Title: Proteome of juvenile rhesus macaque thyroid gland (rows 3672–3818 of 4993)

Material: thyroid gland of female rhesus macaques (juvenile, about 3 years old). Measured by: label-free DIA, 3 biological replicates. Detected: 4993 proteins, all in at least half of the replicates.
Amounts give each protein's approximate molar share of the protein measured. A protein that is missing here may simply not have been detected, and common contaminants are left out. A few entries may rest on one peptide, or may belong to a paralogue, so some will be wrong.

GLT8D1 (Glycosyltransferase 8 domain-containing protein 1): 4.1 ppm; DPY19L3 (Dpy-19 like C-mannosyltransferase 3): 4.1 ppm; EIF2B3 (Translation initiation factor eIF2B subunit gamma): 4.1 ppm; A0A1D5QWG2: 4.1 ppm; CNTN1 (Contactin-1): 4.1 ppm; F6ZDE9: 4.1 ppm; F7FF32: 4.1 ppm; WDR44 (WD repeat-containing protein 44): 4.1 ppm; ALDH18A1 (Delta-1-pyrroline-5-carboxylate synthase): 4.1 ppm; PTDSS2 (Phosphatidylserine synthase): 4.1 ppm, found in 2 of 3; H6PD (Hexose-6-phosphate dehydrogenase/glucose 1-dehydrogenase): 4.1 ppm; CDK9 (Cyclin-dependent kinase 9): 4.1 ppm; LOC706971 (Caspase-1): 4.1 ppm, found in 2 of 3; POLR2K (DNA-directed RNA polymerases I, II, and III subunit RPABC4): 4.1 ppm; A0A1D5QY74: 4.1 ppm; MAN1A2 (alpha-1,2-Mannosidase): 4.1 ppm.
DHDH (Trans-1,2-dihydrobenzene-1,2-diol dehydrogenase): 4.1 ppm; PLXDC2 (Plexin domain containing 2): 4.1 ppm; F7ACM0: 4.1 ppm; RAPH1 (Ras association (RalGDS/AF-6) and pleckstrin homology domains 1): 4.1 ppm; A0A1D5RAC9: 4.1 ppm; CUL7 (Large ribosomal subunit protein uL2m): 4.1 ppm; GATAD2B (GATA zinc finger domain containing 2B): 4.1 ppm; NIPBL (Nipped-B protein): 4.1 ppm; F7HIJ0: 4.1 ppm; VPS18 (Vacuolar protein sorting-associated protein 18 homolog): 4.1 ppm; NEK7 (NEK6-subfamily protein kinase): 4.1 ppm; HRAS (small monomeric GTPase): 4.1 ppm; PIP4K2C (Phosphatidylinositol 5-phosphate 4-kinase type-2 gamma): 4.1 ppm; PGGHG (Protein-glucosylgalactosylhydroxylysine glucosidase): 4.1 ppm; TPD52L1 (TPD52 like 1): 4.1 ppm; RIOX2 (Bifunctional lysine-specific demethylase and histidyl-hydroxylase): 4 ppm.
UBR4 (Ubiquitin protein ligase E3 component n-recognin 4): 4 ppm; ATP6V1D (V-type proton ATPase subunit D): 4 ppm; F7GWL9: 4 ppm; CUL1 (Cullin 1): 4 ppm; MYOM3 (Myomesin-3): 4 ppm, found in 2 of 3; RPS6KA3 (Ribosomal protein S6 kinase): 4 ppm; A0A1D5RE67: 4 ppm, found in 2 of 3; STRN (Striatin): 4 ppm; EGK_20075 (Factor VII-activating protease): 4 ppm; VAMP5 (Vesicle-associated membrane protein 5): 4 ppm; ZPR1 (Zinc finger protein ZPR1): 4 ppm; HIF1AN (Hypoxia-inducible factor 1-alpha inhibitor): 4 ppm, found in 2 of 3; MRPL50 (Large ribosomal subunit protein mL50): 4 ppm; FAM107A (Actin-associated protein FAM107A): 4 ppm; RABGGTA (Geranylgeranyl transferase type-2 subunit alpha): 4 ppm; F7FXC0: 4 ppm.
RFC4 (Replication factor C subunit 4): 4 ppm; COL28A1 (Collagen alpha-1(XXVIII) chain): 4 ppm; CYBC1 (Essential for reactive oxygen species protein): 4 ppm; PEX14 (Peroxisomal membrane protein PEX14): 4 ppm; NCK1 (Cytoplasmic protein): 4 ppm; A0A1D5QJG0: 4 ppm; ANKMY2 (Ankyrin repeat and MYND domain-containing protein 2): 4 ppm; WIPF2 (WAS/WASL-interacting protein family member 2): 4 ppm; CRYM (Ketimine reductase mu-crystallin): 4 ppm; EGK_20776 (Myelin proteolipid protein): 4 ppm, found in 2 of 3; HBA (Hemoglobin subunit alpha): 4 ppm; A0A1D5QKQ0: 4 ppm; SCO1 (Protein SCO1 homolog, mitochondrial): 4 ppm; EGK_14438 (Phenylalanine--tRNA ligase, mitochondrial): 4 ppm; H9FPV3: 4 ppm, found in 2 of 3; AS3MT (Arsenite methyltransferase): 4 ppm.
ALCAM (CD166 antigen): 4 ppm; EGK_05097 (Vitellogenin domain-containing protein): 4 ppm; A0A1D5QDY6: 4 ppm; MOCS3 (Adenylyltransferase and sulfurtransferase MOCS3): 4 ppm; EGK_16078 (Protocadherin Fat 4): 4 ppm; Mamu-A4 (MHC class I antigen): 4 ppm, found in 2 of 3; TATDN1 (Deoxyribonuclease TATDN1): 4 ppm; MTCH2 (Mitochondrial carrier homolog 2): 3.9 ppm; UBXN6 (UBX domain-containing protein 6): 3.9 ppm; TSFM (Elongation factor Ts, mitochondrial): 3.9 ppm; EGK_07132 (39S ribosomal protein L41, mitochondrial): 3.9 ppm; EFL1 (Elongation factor like GTPase 1): 3.9 ppm; FRG1 (Protein FRG1): 3.9 ppm; PDS5A (PDS5 cohesin associated factor A): 3.9 ppm; EXOC7 (Exocyst complex component 7): 3.9 ppm; SLAIN2 (SLAIN motif family member 2): 3.9 ppm.
GRSF1 (G-rich sequence factor 1): 3.9 ppm; LMF1 (Lipase maturation factor): 3.9 ppm; XRCC1 (X-ray repair cross complementing 1): 3.9 ppm; SYVN1 (E3 ubiquitin-protein ligase synoviolin): 3.9 ppm; HDDC2 (HD domain containing 2): 3.9 ppm; A0A1D5Q633: 3.9 ppm; KIFBP (KIF-binding protein): 3.9 ppm; AMPD2 (AMP deaminase): 3.9 ppm; ERLEC1 (Endoplasmic reticulum lectin): 3.9 ppm; TIAL1 (TIA1 cytotoxic granule associated RNA binding protein like 1): 3.9 ppm; THSD7A (Thrombospondin type-1 domain-containing protein 7A): 3.9 ppm; MRPL28 (Large ribosomal subunit protein bL28m): 3.9 ppm; OMA1 (Tumor-associated calcium signal transducer 2): 3.9 ppm, found in 2 of 3; ARHGEF7 (Rho guanine nucleotide exchange factor 7): 3.9 ppm; A0A1D5QGK1: 3.9 ppm; ADI1 (Acireductone dioxygenase): 3.9 ppm.
USP39 (ubiquitinyl hydrolase 1): 3.9 ppm; LACTB2 (Endoribonuclease LACTB2): 3.9 ppm; OGT (UDP-N-acetylglucosamine--peptide N-acetylglucosaminyltransferase 110 kDa subunit): 3.9 ppm; EGK_17051 (Family with sequence similarity 114 member A2): 3.9 ppm, found in 2 of 3; WLS (Wnt ligand secretion mediator): 3.9 ppm; G7MJ16: 3.9 ppm; GTF2F1 (Transcription initiation factor IIF subunit alpha): 3.9 ppm; KLKB1 (Plasma kallikrein): 3.9 ppm; ALG8 (Alpha-1,3-glucosyltransferase): 3.9 ppm, found in 2 of 3; A0A1D5R366: 3.9 ppm; PPP4R3A (SMEK homolog 1): 3.9 ppm; PBLD (Phenazine biosynthesis-like domain-containing protein): 3.9 ppm; SLC26A7 (Anion exchange transporter): 3.9 ppm; AOX1 (aldehyde oxidase): 3.9 ppm; MRC2 (C-type mannose receptor 2): 3.9 ppm; A0A1D5R2D6: 3.9 ppm.
NARS2 (Asparaginyl-tRNA synthetase): 3.9 ppm; SPAG9 (C-Jun-amino-terminal kinase-interacting protein 4): 3.9 ppm; AIFM2 (Ferroptosis suppressor protein 1): 3.9 ppm, found in 2 of 3; SKIC3 (Superkiller complex protein 3): 3.9 ppm; APPL2 (Adaptor protein, phosphotyrosine interacting with PH domain and leucine zipper 2): 3.9 ppm; SLC35F6 (Solute carrier family 35 member F6): 3.9 ppm, found in 2 of 3; XPO4 (Exportin-4): 3.9 ppm, found in 2 of 3; UFSP2 (Ufm1-specific protease 2): 3.8 ppm; PHF6 (PHD finger protein 6): 3.8 ppm; MTFR1L (Mitochondrial fission regulator): 3.8 ppm; ST6GAL1 (Beta-galactoside alpha-2,6-sialyltransferase 1): 3.8 ppm; LOC114669773 (Alpha-amylase): 3.8 ppm; HIRA (Protein HIRA): 3.8 ppm; EGK_01782 (Chitotriosidase-1): 3.8 ppm, found in 2 of 3; A0A1D5Q547: 3.8 ppm; INF2 (Inverted formin-2): 3.8 ppm.
B4GALT3 (Beta-1,4-galactosyltransferase): 3.8 ppm; COMMD8 (COMM domain containing 8): 3.8 ppm; EGK_19449 (Enoyl-CoA hydratase domain-containing protein 3, mitochondrial): 3.8 ppm; RUFY1 (RUN and FYVE domain-containing protein 1): 3.8 ppm; MATN2 (Matrilin-2): 3.8 ppm; POLR2A (DNA-directed RNA polymerase subunit): 3.8 ppm; A0A1D5QUH2: 3.8 ppm; MRPL53 (Large ribosomal subunit protein mL53): 3.8 ppm; RPRD1A (Regulation of nuclear pre-mRNA domain-containing protein): 3.8 ppm, found in 2 of 3; RING1 (E3 ubiquitin-protein ligase RING1): 3.8 ppm; GPR89A (G protein-coupled receptor 89A): 3.8 ppm; EGK_13124 (Mitochondrial inner membrane m-AAA protease component paraplegin): 3.8 ppm; TSPAN13 (Tetraspanin-13): 3.8 ppm; EGK_19771 (DUF4605 domain-containing protein): 3.8 ppm, found in 2 of 3; A0A1D5QLD8: 3.8 ppm, found in 2 of 3; STK3 (Serine/threonine-protein kinase 3): 3.8 ppm.
ATP6AP2 (Renin receptor): 3.8 ppm; ATXN3 (ubiquitinyl hydrolase 1): 3.8 ppm; A0A1D5R7Q3: 3.8 ppm.